Title: Rattus norvegicus Dhx38 RNA helicase [D4A321]

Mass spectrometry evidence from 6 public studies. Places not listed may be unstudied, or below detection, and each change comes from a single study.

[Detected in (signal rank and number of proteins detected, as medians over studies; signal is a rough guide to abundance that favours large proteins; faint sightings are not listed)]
R28 cells — no. 940 of 4200 (1 study)
heart primordium — no. 1900 of 7200 (1 study)
primitive heart tube — no. 2400 of 7100 (1 study)
INS-1 cells — no. 3200 of 5000 (1 study)
neurointermediate lobe of pituitary — no. 4000 of 7000 (1 study)
INS-1E cells — no. 6300 of 10000 (1 study)

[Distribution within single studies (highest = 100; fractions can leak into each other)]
fractions of INS-1E cells: nucleus 100, membranes 40, whole 20, cytoplasm 11

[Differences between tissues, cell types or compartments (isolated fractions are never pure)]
membrane fraction vs total lysate, in Rattus norvegicus INS-1E cells: 1.5× higher (n=3)
nucleus vs total lysate, in Rattus norvegicus INS-1E cells: 4.6× higher (n=3)

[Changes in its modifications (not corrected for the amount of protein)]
T117 phosphorylation (D4A321): myocardial hypertrophy and fibrosis model vs control, in rat cardiac cells in an in vitro model of myocardial hypertrophy and fibrosis: 2× lower (n=3)